Pseudomonas putida cysB (Transcriptional regulator CysB)

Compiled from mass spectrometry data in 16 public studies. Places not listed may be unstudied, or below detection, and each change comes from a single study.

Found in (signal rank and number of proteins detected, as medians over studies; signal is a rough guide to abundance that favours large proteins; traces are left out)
• cultured cells; no. 530 of 2000 (15 studies, middle half 400 to 550)

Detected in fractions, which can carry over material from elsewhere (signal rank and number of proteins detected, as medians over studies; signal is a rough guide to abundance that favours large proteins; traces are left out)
• cultured cells, membranes; no. 350 of 2400 (1 study)

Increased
• Pseudomonas putida KT2440 wild-type strain cultures; acetate vs glucose as carbon source: 1.6× (n=3)
• Pseudomonas putida KT2440 wild-type cells carrying plasmid pTE518; 1 g/L isoprenol vs glucose: 1.6× (n=2)
• Pseudomonas putida KT2440 wild-type cells carrying plasmid pTE518; 2 g/L isoprenol vs glucose: 1.7× (n=2)
• Pseudomonas putida KT2440 CRISPRi strains engineered for isoprenol production; CRISPRi PP_0751+PP_4191 vs control strain: 2× (n=3)